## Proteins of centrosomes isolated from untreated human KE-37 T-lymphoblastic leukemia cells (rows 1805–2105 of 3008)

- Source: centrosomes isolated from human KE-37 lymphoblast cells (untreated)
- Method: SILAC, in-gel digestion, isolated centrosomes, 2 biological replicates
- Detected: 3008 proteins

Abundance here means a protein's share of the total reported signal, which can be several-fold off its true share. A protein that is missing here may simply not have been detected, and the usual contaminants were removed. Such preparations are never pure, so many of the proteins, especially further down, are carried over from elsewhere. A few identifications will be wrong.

RGS10 (Regulator of G-protein signaling 10): 12 ppm, usual location: cytoplasm and cytosol; RAPGEF6 (Rap guanine nucleotide exchange factor 6): 12 ppm, usual location: cytoplasm and cell membrane; NDUFA5 (NADH dehydrogenase [ubiquinone] 1 alpha subcomplex subunit 5): 12 ppm, usual location: mitochondrion; ILK (Scaffold protein ILK): 12 ppm, usual location: cell junction and focal adhesion; SNRPF (Small nuclear ribonucleoprotein F): 12 ppm, usual location: cytoplasm and cytosol; RIC8A (Chaperone Ric-8A): 12 ppm, usual location: cytoplasm and cell cortex; MICOS10 (MICOS complex subunit MIC10): 12 ppm, usual location: mitochondrion; NUB1 (NEDD8 ultimate buster 1): 12 ppm, usual location: nucleus; JUP (Junction plakoglobin): 12 ppm, usual location: cell junction and adherens junction; UBE2M (NEDD8-conjugating enzyme Ubc12): 12 ppm.
MIA2 (Melanoma inhibitory activity protein 2): 12 ppm, usual location: endoplasmic reticulum; MTDH (Protein LYRIC): 12 ppm, usual location: endoplasmic reticulum and nucleus; TRAF3 (TNF receptor-associated factor 3): 12 ppm, usual location: cytoplasm and endosome; QDPR (Dihydropteridine reductase): 12 ppm; SBDS (Ribosome maturation protein SBDS): 12 ppm, usual location: cytoplasm and nucleus; ALG5 (Dolichyl-phosphate beta-glucosyltransferase): 12 ppm, usual location: endoplasmic reticulum; ACTN1 (Alpha-actinin-1): 12 ppm, usual location: cytoplasm and cytoskeleton; SEC24A (Protein transport protein Sec24A): 12 ppm, usual location: cytoplasmic vesicle and copii-coated vesicle membrane; PARVG (Gamma-parvin): 12 ppm, usual location: cell junction and focal adhesion; CDC37 (Hsp90 co-chaperone Cdc37): 12 ppm, usual location: cytoplasm.
NDUFAF3 (NADH dehydrogenase [ubiquinone] 1 alpha subcomplex assembly factor 3): 12 ppm, usual location: nucleus and mitochondrion; BTRC (F-box/WD repeat-containing protein 1A): 12 ppm, usual location: cytoplasm and nucleus; NAT1 (Arylamine N-acetyltransferase 1): 12 ppm, usual location: cytoplasm; ANKFY1 (Rabankyrin-5): 12 ppm, usual location: cytoplasm and endosome membrane; MRPS26 (Small ribosomal subunit protein mS26): 12 ppm, usual location: mitochondrion; RRAGA/RRAGB (Ras-related GTP-binding protein A): 12 ppm, usual location: cytoplasm and nucleus; GET4 (Golgi to ER traffic protein 4 homolog): 12 ppm, usual location: cytoplasm and cytosol; THRAP3 (Thyroid hormone receptor-associated protein 3): 12 ppm, usual location: nucleus and nucleoplasm; STAMBPL1 (AMSH-like protease): 12 ppm; AP1B1 (AP-1 complex subunit beta-1): 12 ppm, found in 1 of 2, usual location: Golgi and cytoplasmic vesicle.
GMPS (GMP synthase [glutamine-hydrolyzing]): 12 ppm, usual location: cytoplasm and cytosol; KIF2C (Kinesin-like protein KIF2C): 12 ppm, usual location: cytoplasm and cytoskeleton; UBE2V1/UBE2V2 (Ubiquitin-conjugating enzyme E2 variant 1): 12 ppm, usual location: nucleus; YTHDC2 (3'-5' RNA helicase YTHDC2): 12 ppm, usual location: cytoplasm and perinuclear region; TRMT10C (tRNA methyltransferase 10 homolog C): 12 ppm, found in 1 of 2, usual location: mitochondrion; THEM6 (Protein THEM6): 11 ppm, usual location: secreted; AGL (Glycogen debranching enzyme): 11 ppm, usual location: cytoplasm; MRPL23 (Large ribosomal subunit protein uL23m): 11 ppm, usual location: mitochondrion; FUNDC2 (FUN14 domain-containing protein 2): 11 ppm, usual location: mitochondrion and nucleus; HACD3 (Very-long-chain (3R)-3-hydroxyacyl-CoA dehydratase 3): 11 ppm, usual location: endoplasmic reticulum.
SELENOH (Selenoprotein H): 11 ppm; PFKM (ATP-dependent 6-phosphofructokinase, muscle type): 11 ppm, usual location: cytoplasm; LUZP1 (Leucine zipper protein 1): 11 ppm, usual location: cytoplasm and cytoskeleton; IK (Protein Red): 11 ppm, usual location: nucleus and nucleoplasm; UNC119B (Protein unc-119 homolog B): 11 ppm, usual location: cell projection and cilium; PIH1D1 (PIH1 domain-containing protein 1): 11 ppm, found in 1 of 2, usual location: nucleus; EXOSC6 (Exosome complex component MTR3): 11 ppm, usual location: cytoplasm and nucleus; OGA (Protein O-GlcNAcase): 11 ppm, usual location: nucleus and cytoplasm; TPP2 (Tripeptidyl-peptidase 2): 11 ppm, usual location: cytoplasm and nucleus; SMARCA4/SMARCA2 (SWI/SNF-related matrix-associated actin-dependent regulator of chromatin subfamily A member 4): 11 ppm, usual location: nucleus.
BICD2 (Protein bicaudal D homolog 2): 11 ppm, usual location: Golgi and cytoplasm; ABR (Active breakpoint cluster region-related protein): 11 ppm, usual location: cell projection and dendritic spine; BRI3BP (BRI3-binding protein): 11 ppm, usual location: mitochondrion; FRG1 (Protein FRG1): 11 ppm, usual location: nucleus and cajal body; IPO4 (Importin-4): 11 ppm, usual location: cytoplasm and nucleus; EMG1 (Ribosomal RNA small subunit methyltransferase NEP1): 11 ppm, usual location: nucleus and nucleolus; SEMA7A (Semaphorin-7A): 11 ppm, usual location: cell membrane; PEX11B (Peroxisomal membrane protein 11B): 11 ppm, usual location: peroxisome; LSM8 (U6 snRNA-associated Sm-like protein LSm8): 11 ppm, usual location: nucleus; COQ8A (Atypical kinase COQ8A, mitochondrial): 11 ppm, usual location: mitochondrion.
AAMP (Angio-associated migratory cell protein): 11 ppm, usual location: cell membrane and cytoplasm; NAPG (Gamma-soluble NSF attachment protein): 11 ppm, usual location: membrane and Golgi; STK38L (Serine/threonine-protein kinase 38-like): 11 ppm, usual location: cytoplasm and cytoskeleton; HDAC2 (Histone deacetylase 2): 11 ppm, usual location: nucleus and cytoplasm; PAG1 (Phosphoprotein associated with glycosphingolipid-enriched microdomains 1): 11 ppm, usual location: cell membrane; AP3M1 (AP-3 complex subunit mu-1): 11 ppm, usual location: Golgi and cytoplasmic vesicle membrane; CISD3 (CDGSH iron-sulfur domain-containing protein 3, mitochondrial): 11 ppm, usual location: mitochondrion; MZT1 (Mitotic-spindle organizing protein 1): 11 ppm, usual location: cytoplasm and cytoskeleton; AK6 (Adenylate kinase isoenzyme 6): 11 ppm, usual location: cytoplasm and nucleus; FNTA (Protein farnesyltransferase/geranylgeranyltransferase type-1 subunit alpha): 11 ppm.
LIME1 (Lck-interacting transmembrane adapter 1): 11 ppm, usual location: cell membrane; IFT27 (Intraflagellar transport protein 27 homolog): 11 ppm, usual location: cell projection and cilium; EIF2A (Eukaryotic translation initiation factor 2A): 11 ppm; TMED4 (Transmembrane emp24 domain-containing protein 4): 11 ppm, usual location: endoplasmic reticulum; NMI (N-myc-interactor): 11 ppm, usual location: cytoplasm and nucleus; ERBIN (Erbin): 11 ppm, usual location: cell junction and hemidesmosome; ERO1A (ERO1-like protein alpha): 11 ppm, usual location: endoplasmic reticulum and Golgi; OTUD6B (Deubiquitinase OTUD6B): 11 ppm; IARS2 (Isoleucine--tRNA ligase, mitochondrial): 11 ppm, usual location: mitochondrion; PDE6D (Retinal rod rhodopsin-sensitive cGMP 3',5'-cyclic phosphodiesterase subunit delta): 11 ppm, found in 1 of 2, usual location: cytoplasm and cytosol.
RIPK1 (Receptor-interacting serine/threonine-protein kinase 1): 11 ppm, usual location: cytoplasm and cell membrane; MRPL49 (Large ribosomal subunit protein mL49): 11 ppm, usual location: mitochondrion; PIK3R4 (Phosphoinositide 3-kinase regulatory subunit 4): 10 ppm, usual location: late endosome and cytoplasmic vesicle; FHL1 (Four and a half LIM domains protein 1): 10 ppm, found in 1 of 2, usual location: cytoplasm and nucleus; PSMB9 (Proteasome subunit beta type-9): 10 ppm, usual location: cytoplasm and nucleus; PTCD3 (Small ribosomal subunit protein mS39): 10 ppm, usual location: mitochondrion; RPL26L1 (Ribosomal protein uL24-like): 10 ppm; AKT1 (RAC-alpha serine/threonine-protein kinase): 10 ppm, usual location: cytoplasm and nucleus; MRPS35 (Small ribosomal subunit protein mS35): 10 ppm, usual location: mitochondrion; MRRF (Ribosome-recycling factor, mitochondrial): 10 ppm, found in 1 of 2, usual location: mitochondrion.
SLA (Src-like-adapter): 10 ppm, usual location: cytoplasm and endosome; PRPF40A (Pre-mRNA-processing factor 40 homolog A): 10 ppm, usual location: nucleus; SLC25A1 (Tricarboxylate transport protein, mitochondrial): 10 ppm, usual location: mitochondrion; FNBP1 (Formin-binding protein 1): 10 ppm, usual location: cytoplasm and cytoskeleton; HNRNPDL (Heterogeneous nuclear ribonucleoprotein D-like): 10 ppm, usual location: nucleus and cytoplasm; MRPS34 (Small ribosomal subunit protein mS34): 10 ppm, usual location: mitochondrion; HERC5 (E3 ISG15--protein ligase HERC5): 10 ppm, usual location: cytoplasm and perinuclear region; DHODH (Dihydroorotate dehydrogenase (quinone), mitochondrial): 10 ppm, usual location: mitochondrion; PSMB6 (Proteasome subunit beta type-6): 10 ppm, usual location: cytoplasm and nucleus; GPI (Glucose-6-phosphate isomerase): 10 ppm, usual location: cytoplasm and secreted.
SDHA (Succinate dehydrogenase [ubiquinone] flavoprotein subunit, mitochondrial): 10 ppm, usual location: mitochondrion; MRPL2 (Large ribosomal subunit protein uL2m): 10 ppm, usual location: mitochondrion; MFSD10 (Major facilitator superfamily domain-containing protein 10): 10 ppm, found in 1 of 2, usual location: nucleus and cell membrane; GNL3 (Guanine nucleotide-binding protein-like 3): 10 ppm, usual location: nucleus and nucleolus; PPP2R5E (Serine/threonine-protein phosphatase 2A 56 kDa regulatory subunit epsilon isoform): 10 ppm, usual location: cytoplasm; KIF20B (Kinesin-like protein KIF20B): 10 ppm, found in 1 of 2, usual location: nucleus and cytoplasm; ANXA2/ANXA2P2 (Annexin A2): 10 ppm, usual location: secreted and extracellular space; SNW1 (SNW domain-containing protein 1): 10 ppm, usual location: nucleus; MRPL15 (Large ribosomal subunit protein uL15m): 10 ppm, usual location: mitochondrion; CYTH1 (Cytohesin-1): 10 ppm, usual location: cell membrane and cytoplasm.
EIF2B5 (Translation initiation factor eIF2B subunit epsilon): 10 ppm, usual location: cytoplasm and cytosol; MYCBP2 (E3 ubiquitin-protein ligase MYCBP2): 10 ppm, usual location: nucleus and cell projection; KEAP1 (Kelch-like ECH-associated protein 1): 10 ppm, usual location: cytoplasm and nucleus; PGRMC2 (Membrane-associated progesterone receptor component 2): 10 ppm, usual location: membrane and nucleus; GOPC (Golgi-associated PDZ and coiled-coil motif-containing protein): 10 ppm, usual location: cytoplasm and Golgi; APPL1 (DCC-interacting protein 13-alpha): 10 ppm, usual location: early endosome membrane and nucleus; NLRC3 (NLR family CARD domain-containing protein 3): 10 ppm, usual location: cytoplasm; PDLIM2 (PDZ and LIM domain protein 2): 10 ppm, usual location: cytoplasm and nucleus; MRPL19 (Large ribosomal subunit protein bL19m): 10 ppm, usual location: mitochondrion; STIM1 (Stromal interaction molecule 1): 10 ppm, usual location: cell membrane and endoplasmic reticulum.
SMS (Spermine synthase): 10 ppm; EIF2B1 (Translation initiation factor eIF2B subunit alpha): 9.9 ppm, found in 1 of 2, usual location: cytoplasm and cytosol; RAB5A (Ras-related protein Rab-5A): 9.9 ppm, usual location: cell membrane and early endosome membrane; CHORDC1 (Cysteine and histidine-rich domain-containing protein 1): 9.9 ppm; RHOF (Rho-related GTP-binding protein RhoF): 9.9 ppm, found in 1 of 2, usual location: cell membrane and cytoplasm; STOM (Stomatin): 9.9 ppm, found in 1 of 2, usual location: cell membrane and cytoplasm; GHITM (Growth hormone-inducible transmembrane protein): 9.9 ppm, usual location: mitochondrion; TMEM263 (Transmembrane protein 263): 9.8 ppm, usual location: membrane; UCHL3 (Ubiquitin carboxyl-terminal hydrolase isozyme L3): 9.8 ppm, found in 1 of 2, usual location: cytoplasm; RPL7L1 (Ribosomal protein uL30-like): 9.8 ppm.
UTP11 (Probable U3 small nucleolar RNA-associated protein 11): 9.8 ppm, usual location: nucleus and nucleolus; TIPRL (TIP41-like protein): 9.8 ppm, usual location: cytoplasm; TBCD (Tubulin-specific chaperone D): 9.8 ppm, usual location: cell junction and tight junction; YY1 (Transcriptional repressor protein YY1): 9.8 ppm, usual location: nucleus; RNASEH2B (Ribonuclease H2 subunit B): 9.8 ppm, usual location: nucleus; PRIM1 (DNA primase small subunit): 9.8 ppm; CHRAC1 (Chromatin accessibility complex protein 1): 9.7 ppm, usual location: nucleus; LYRM7 (Complex III assembly factor LYRM7): 9.7 ppm, usual location: mitochondrion; COX7A2 (Cytochrome c oxidase subunit 7A2, mitochondrial): 9.7 ppm, usual location: mitochondrion; NRBP1 (Nuclear receptor-binding protein): 9.7 ppm, usual location: cytoplasm and cell cortex.
TBC1D10A (TBC1 domain family member 10A): 9.7 ppm, usual location: cell projection and microvillus; LGALSL (Galectin-related protein): 9.7 ppm; HSDL1 (Inactive hydroxysteroid dehydrogenase-like protein 1): 9.7 ppm, usual location: mitochondrion; PES1 (Pescadillo homolog): 9.6 ppm, usual location: nucleus and nucleolus; STRN (Striatin): 9.6 ppm, usual location: cytoplasm and membrane; OCC1 (Overexpressed in colon carcinoma 1 protein): 9.6 ppm; ADD1 (Alpha-adducin): 9.6 ppm, usual location: cytoplasm and cytoskeleton; XRN2 (5'-3' exoribonuclease 2): 9.6 ppm, usual location: nucleus and nucleolus; TNFAIP8 (Tumor necrosis factor alpha-induced protein 8): 9.6 ppm, usual location: cytoplasm; CENPB (Major centromere autoantigen B): 9.6 ppm, usual location: nucleus and chromosome.
TBL3 (Transducin beta-like protein 3): 9.6 ppm, usual location: nucleus and nucleolus; BLVRA (Biliverdin reductase A): 9.6 ppm, usual location: cytoplasm and cytosol; DNAJC19 (Mitochondrial import inner membrane translocase subunit TIM14): 9.6 ppm, usual location: mitochondrion; NDUFV2 (NADH dehydrogenase [ubiquinone] flavoprotein 2, mitochondrial): 9.5 ppm, usual location: mitochondrion; UTP15 (U3 small nucleolar RNA-associated protein 15 homolog): 9.5 ppm, usual location: nucleus and nucleolus; SRSF11 (Serine/arginine-rich splicing factor 11): 9.5 ppm, usual location: nucleus; ABCB7 (Iron-sulfur clusters transporter ABCB7, mitochondrial): 9.5 ppm, usual location: mitochondrion; NHP2 (H/ACA ribonucleoprotein complex subunit 2): 9.5 ppm, usual location: nucleus and nucleolus; PDCD11 (Protein RRP5 homolog): 9.5 ppm, usual location: nucleus and nucleolus; NPM3 (Nucleoplasmin-3): 9.5 ppm, usual location: nucleus and nucleolus.
NUP155 (Nuclear pore complex protein Nup155): 9.5 ppm, usual location: nucleus and nuclear pore complex; MAP9 (Microtubule-associated protein 9): 9.4 ppm, usual location: cytoplasm and cytoskeleton; PANK4 (4'-phosphopantetheine phosphatase): 9.4 ppm, usual location: cytoplasm; MRPL17 (Large ribosomal subunit protein bL17m): 9.3 ppm, usual location: mitochondrion; NDUFA7 (NADH dehydrogenase [ubiquinone] 1 alpha subcomplex subunit 7): 9.3 ppm, usual location: mitochondrion; GOLGA4 (Golgin subfamily A member 4): 9.3 ppm, usual location: cytoplasm and Golgi; LAS1L (Ribosomal biogenesis protein LAS1L): 9.3 ppm, usual location: nucleus and nucleolus; TXLNG (Gamma-taxilin): 9.3 ppm, usual location: nucleus and cytoplasm; PSME2 (Proteasome activator complex subunit 2): 9.3 ppm; CDC123 (Translation initiation factor eIF2 assembly protein): 9.3 ppm, usual location: cytoplasm.
DUT (Deoxyuridine 5'-triphosphate nucleotidohydrolase, mitochondrial): 9.3 ppm, usual location: nucleus and mitochondrion; VPS36 (Vacuolar protein-sorting-associated protein 36): 9.2 ppm, usual location: cytoplasm and endosome; PAAF1 (Proteasomal ATPase-associated factor 1): 9.2 ppm; IDI1 (Isopentenyl-diphosphate Delta-isomerase 1): 9.2 ppm, found in 1 of 2, usual location: peroxisome; ATG3 (Ubiquitin-like-conjugating enzyme ATG3): 9.2 ppm, usual location: cytoplasm; SART1 (U4/U6.U5 tri-snRNP-associated protein 1): 9.2 ppm, usual location: nucleus; CEP72 (Centrosomal protein of 72 kDa): 9.2 ppm, usual location: cytoplasm and cytoskeleton; PWP2 (Periodic tryptophan protein 2 homolog): 9.2 ppm, usual location: nucleus and nucleolus; IKBKG (NF-kappa-B essential modulator): 9.2 ppm, usual location: cytoplasm and nucleus; MCMBP (Mini-chromosome maintenance complex-binding protein): 9.2 ppm, usual location: nucleus.
NRDC (Nardilysin): 9.2 ppm, usual location: mitochondrion and cell projection; PTGR3 (Prostaglandin reductase 3): 9.1 ppm, usual location: peroxisome; ENY2 (Transcription and mRNA export factor ENY2): 9.1 ppm, usual location: nucleus and nucleoplasm; AP3S1 (AP-3 complex subunit sigma-1): 9.1 ppm, usual location: Golgi and cytoplasmic vesicle membrane; PNO1 (RNA-binding protein PNO1): 9 ppm, usual location: nucleus and nucleolus; TRNT1 (CCA tRNA nucleotidyltransferase 1, mitochondrial): 9 ppm, usual location: mitochondrion and cytoplasm; FGD3 (FYVE, RhoGEF and PH domain-containing protein 3): 9 ppm, usual location: cytoplasm and cytoskeleton; SMU1 (WD40 repeat-containing protein SMU1): 9 ppm, usual location: cytoplasm and nucleus; NTMT1 (N-terminal Xaa-Pro-Lys N-methyltransferase 1): 9 ppm, usual location: nucleus; RPA3 (Replication protein A 14 kDa subunit): 9 ppm, usual location: nucleus.
MRPL27 (Large ribosomal subunit protein bL27m): 8.9 ppm, usual location: mitochondrion; DAP3 (Small ribosomal subunit protein mS29): 8.9 ppm, usual location: mitochondrion; CUL4A (Cullin-4A): 8.8 ppm; SCAI (Protein SCAI): 8.8 ppm, usual location: membrane and nucleus; PDPK2P/PDPK1 (Putative 3-phosphoinositide-dependent protein kinase 2): 8.8 ppm, usual location: cytoplasm and membrane; COMMD3 (COMM domain-containing protein 3): 8.8 ppm, usual location: cytoplasm and nucleus; PRKCQ (Protein kinase C theta type): 8.8 ppm, usual location: cytoplasm and cell membrane; MFGE8 (Lactadherin): 8.8 ppm, usual location: membrane and secreted; TFCP2 (Alpha-globin transcription factor CP2): 8.8 ppm, usual location: nucleus; ILF3 (Interleukin enhancer-binding factor 3): 8.8 ppm, usual location: nucleus and nucleolus.
FTSJ3 (pre-rRNA 2'-O-ribose RNA methyltransferase FTSJ3): 8.8 ppm, usual location: nucleus and nucleolus; TOMM70 (Mitochondrial import receptor subunit TOM70): 8.8 ppm, usual location: mitochondrion; SPAG5 (Sperm-associated antigen 5): 8.7 ppm, usual location: cytoplasm and cytoskeleton; TARBP1 (tRNA (guanosine(18)-2'-O)-methyltransferase TARBP1): 8.7 ppm; IGFBP2 (Insulin-like growth factor-binding protein 2): 8.7 ppm, found in 1 of 2, usual location: secreted; RFTN1 (Raftlin): 8.7 ppm, usual location: cell membrane and cytoplasm; GNAO1 (Guanine nucleotide-binding protein G(o) subunit alpha): 8.7 ppm, usual location: cell membrane and membrane; VAMP5 (Vesicle-associated membrane protein 5): 8.7 ppm, usual location: cell membrane and endomembrane system; ATP6V0D1 (V-type proton ATPase subunit d 1): 8.7 ppm, usual location: membrane and lysosome; THOC3 (THO complex subunit 3): 8.7 ppm, usual location: nucleus.
NUP37 (Nucleoporin Nup37): 8.7 ppm, usual location: chromosome and centromere; RHOH (Rho-related GTP-binding protein RhoH): 8.7 ppm, found in 1 of 2, usual location: cytoplasm and cell membrane; BID (BH3-interacting domain death agonist): 8.7 ppm, usual location: cytoplasm and mitochondrion; SH3KBP1 (SH3 domain-containing kinase-binding protein 1): 8.7 ppm, usual location: cytoplasm and cytoskeleton; NUP133 (Nuclear pore complex protein Nup133): 8.7 ppm, usual location: nucleus and nuclear pore complex; AACS (Acetoacetyl-CoA synthetase): 8.7 ppm, usual location: cytoplasm and cytosol; KDM1A (Lysine-specific histone demethylase 1A): 8.6 ppm, usual location: nucleus and chromosome; LSM1 (U6 snRNA-associated Sm-like protein LSm1): 8.6 ppm, usual location: cytoplasm and p-body; MRPL12 (Large ribosomal subunit protein bL12m): 8.6 ppm, usual location: mitochondrion; BPIFB1 (BPI fold-containing family B member 1): 8.6 ppm, found in 1 of 2, usual location: secreted.
COMT (Catechol O-methyltransferase): 8.6 ppm, usual location: cytoplasm and cell membrane; WDR36 (WD repeat-containing protein 36): 8.6 ppm, usual location: nucleus and nucleolus; STRIP1 (Striatin-interacting protein 1): 8.6 ppm, usual location: cytoplasm; CISD2 (CDGSH iron-sulfur domain-containing protein 2): 8.5 ppm, found in 1 of 2, usual location: endoplasmic reticulum and mitochondrion; PURB (Transcriptional regulator protein Pur-beta): 8.5 ppm, usual location: nucleus; ASL (Argininosuccinate lyase): 8.5 ppm; COMMD2 (COMM domain-containing protein 2): 8.5 ppm, found in 1 of 2, usual location: cytoplasm; UBQLN2 (Ubiquilin-2): 8.5 ppm, usual location: cytoplasm and nucleus; SEMG2 (Semenogelin-2): 8.5 ppm, found in 1 of 2, usual location: secreted; RNF20 (E3 ubiquitin-protein ligase BRE1A): 8.5 ppm, usual location: nucleus.
S100A11 (Protein S100-A11): 8.5 ppm, found in 1 of 2, usual location: cytoplasm and nucleus; TSC22D4 (TSC22 domain family protein 4): 8.5 ppm, usual location: nucleus and cytoplasm; PPAT (Amidophosphoribosyltransferase): 8.5 ppm; CD6 (T-cell differentiation antigen CD6): 8.5 ppm, usual location: cell membrane and secreted; MRPS14 (Small ribosomal subunit protein uS14m): 8.4 ppm, usual location: mitochondrion; TOMM22 (Mitochondrial import receptor subunit TOM22 homolog): 8.4 ppm, usual location: mitochondrion; HPCAL1/HPCA (Hippocalcin-like protein 1): 8.4 ppm, usual location: membrane; ARL5A/ARL5B (ADP-ribosylation factor-like protein 5A): 8.4 ppm; RPLP1 (Large ribosomal subunit protein P1): 8.4 ppm; EXOSC7 (Exosome complex component RRP42): 8.4 ppm, usual location: nucleus and nucleolus.
GOLPH3 (Golgi phosphoprotein 3): 8.4 ppm, usual location: Golgi and mitochondrion; LSM12 (Protein LSM12): 8.3 ppm, usual location: cytoplasm; TRAPPC6A (Trafficking protein particle complex subunit 6A): 8.3 ppm, usual location: Golgi and endoplasmic reticulum; SF3A2 (Splicing factor 3A subunit 2): 8.3 ppm, usual location: nucleus; STK38 (Serine/threonine-protein kinase 38): 8.3 ppm, usual location: nucleus and cytoplasm; CD59 (CD59 glycoprotein): 8.3 ppm, usual location: cell membrane and secreted; SF3B4 (Splicing factor 3B subunit 4): 8.3 ppm, usual location: nucleus; ITM2A (Integral membrane protein 2A): 8.3 ppm, usual location: membrane; H1-4 (Histone H1.4): 8.3 ppm, usual location: nucleus and chromosome; NDUFS4 (NADH dehydrogenase [ubiquinone] iron-sulfur protein 4, mitochondrial): 8.3 ppm, usual location: mitochondrion.
SSBP2/SSBP3/SSBP4 (Single-stranded DNA-binding protein 2): 8.3 ppm, usual location: nucleus; CYLD (Ubiquitin carboxyl-terminal hydrolase CYLD): 8.3 ppm, usual location: cytoplasm and perinuclear region; ADSS2 (Adenylosuccinate synthetase isozyme 2): 8.2 ppm, usual location: cytoplasm and mitochondrion; TACC1 (Transforming acidic coiled-coil-containing protein 1): 8.2 ppm, found in 1 of 2, usual location: cytoplasm and nucleus; PDLIM5 (PDZ and LIM domain protein 5): 8.2 ppm, usual location: postsynaptic density and presynapse; IQCC (IQ domain-containing protein C): 8.2 ppm; PPIP5K2 (Inositol hexakisphosphate and diphosphoinositol-pentakisphosphate kinase 2): 8.2 ppm, usual location: cytoplasm and cytosol; DDX27 (Probable ATP-dependent RNA helicase DDX27): 8.2 ppm, usual location: nucleus and nucleolus; FRYL (Protein furry homolog-like): 8.2 ppm; PARP14 (Protein mono-ADP-ribosyltransferase PARP14): 8.2 ppm, usual location: nucleus and cytoplasm.
AAK1 (AP2-associated protein kinase 1): 8.1 ppm, usual location: cell membrane and membrane; CYC1 (Cytochrome c1, heme protein, mitochondrial): 8.1 ppm, usual location: mitochondrion; H2AX (Histone H2AX): 8.1 ppm, usual location: nucleus and chromosome; RABEP2 (Rab GTPase-binding effector protein 2): 8.1 ppm, usual location: cytoplasm and early endosome; PRKAR1B (cAMP-dependent protein kinase type I-beta regulatory subunit): 8.1 ppm, usual location: cell membrane; NXF1 (Nuclear RNA export factor 1): 8.1 ppm, usual location: nucleus and nucleoplasm; RCN2 (Reticulocalbin-2): 8.1 ppm, usual location: endoplasmic reticulum; PEX16 (Peroxisomal membrane protein PEX16): 8 ppm, usual location: peroxisome; PRPS2 (Ribose-phosphate pyrophosphokinase 2): 8 ppm; MAGT1 (Dolichyl-diphosphooligosaccharide--protein glycosyltransferase subunit MAGT1): 8 ppm, usual location: cell membrane and endoplasmic reticulum.
CLIP1 (CAP-Gly domain-containing linker protein 1): 8 ppm, usual location: cytoplasm and cytoskeleton; CENPV (Centromere protein V): 8 ppm, usual location: chromosome and centromere; HPRT1 (Hypoxanthine-guanine phosphoribosyltransferase): 8 ppm, usual location: cytoplasm; EXOC1 (Exocyst complex component 1): 8 ppm, usual location: midbody and midbody ring; PIK3CG (Phosphatidylinositol 4,5-bisphosphate 3-kinase catalytic subunit gamma isoform): 8 ppm, usual location: cytoplasm and cell membrane; ZC2HC1A (Zinc finger C2HC domain-containing protein 1A): 8 ppm; MRPL11 (Large ribosomal subunit protein uL11m): 8 ppm, usual location: mitochondrion; SRRM1 (Serine/arginine repetitive matrix protein 1): 8 ppm, usual location: nucleus; PRKAA1 (5'-AMP-activated protein kinase catalytic subunit alpha-1): 7.9 ppm, usual location: cytoplasm and nucleus; PARP9 (Protein mono-ADP-ribosyltransferase PARP9): 7.9 ppm, usual location: cytoplasm and cytosol.
AAAS (Aladin): 7.9 ppm, usual location: nucleus and nuclear pore complex; FGFR1OP2 (FGFR1 oncogene partner 2): 7.9 ppm, usual location: cytoplasm; PUM1 (Pumilio homolog 1): 7.9 ppm, usual location: cytoplasm and p-body; MAPK3 (Mitogen-activated protein kinase 3): 7.9 ppm, usual location: cytoplasm and nucleus; PNMA2 (Paraneoplastic antigen Ma2): 7.8 ppm, usual location: nucleus and nucleolus; TNPO3 (Transportin-3): 7.8 ppm, usual location: nucleus and cytoplasm; CLUH (Clustered mitochondria protein homolog): 7.8 ppm, usual location: cytoplasm and cytoplasmic granule; MRPL21 (Large ribosomal subunit protein bL21m): 7.8 ppm, usual location: mitochondrion; DNPH1 (5-hydroxymethyl-dUMP N-hydrolase): 7.7 ppm, usual location: cytoplasm and nucleus; LARP4B (La-related protein 4B): 7.6 ppm, usual location: cytoplasm and cytosol.
THUMPD3 (tRNA (guanine(6)-N(2))-methyltransferase THUMP3): 7.6 ppm, usual location: cytoplasm; ENDOG (Endonuclease G, mitochondrial): 7.6 ppm, usual location: mitochondrion; AAR2 (Protein AAR2 homolog): 7.5 ppm; USP39 (Ubiquitin carboxyl-terminal hydrolase 39): 7.5 ppm, usual location: nucleus; CLPTM1L (Lipid scramblase CLPTM1L): 7.5 ppm, usual location: endoplasmic reticulum; TTI2 (TELO2-interacting protein 2): 7.5 ppm; TBC1D4 (TBC1 domain family member 4): 7.5 ppm, usual location: cytoplasm; IDE (Insulin-degrading enzyme): 7.5 ppm, usual location: cytoplasm and cytosol; FXR2 (RNA-binding protein FXR2): 7.5 ppm, usual location: cytoplasm and cytoplasmic ribonucleoprotein granule; DBT (Lipoamide acyltransferase component of branched-chain alpha-keto acid dehydrogenase complex, mitochondrial): 7.4 ppm, usual location: mitochondrion.
CAMK2G (Calcium/calmodulin-dependent protein kinase type II subunit gamma): 7.4 ppm, usual location: sarcoplasmic reticulum membrane.